# agrB (Accessory gene regulator protein B) in Staphylococcus aureus

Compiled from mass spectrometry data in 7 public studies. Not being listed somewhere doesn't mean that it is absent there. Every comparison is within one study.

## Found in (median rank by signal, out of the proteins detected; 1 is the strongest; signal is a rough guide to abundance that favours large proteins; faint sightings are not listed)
- cultured cells; rank 970 of 1600 (3 studies, 960 to 1100)

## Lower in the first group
- monensin-resistant mutant 2 vs susceptible parent strain — Staphylococcus aureus USA300 JE2 strains grown in Mueller-Hinton broth — 2.6x (n=2)
- monensin-resistant mutant 3 vs susceptible parent strain — Staphylococcus aureus USA300 JE2 strains grown in Mueller-Hinton broth — 3.6x (n=2)
- monensin-resistant mutant 4 vs susceptible parent strain — Staphylococcus aureus USA300 JE2 strains grown in Mueller-Hinton broth — 1.7x (n=2)
- 3.13 µM I16 vs DMSO, exponential phase — Staphylococcus aureus NCTC 8325 cultures in exponential growth phase — 2x (n=3)
- 3.13 µM I16 vs DMSO, stationary phase — Staphylococcus aureus NCTC 8325 cultures in stationary growth phase — 1.7x (n=3)

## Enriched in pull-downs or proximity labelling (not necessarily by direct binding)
- 10 uM ML293 probe vs DMSO — probe-labelled lysate of Staphylococcus aureus NCTC 8325 cells, enriched on avidin beads — 3.8x (n=4)
- MpPPyneOX probe pull-down vs DMSO control pull-down — streptavidin pull-downs of desthiobiotin-clicked proteins from Staphylococcus aureus NCTC 8325 cells — 3.9x (n=3)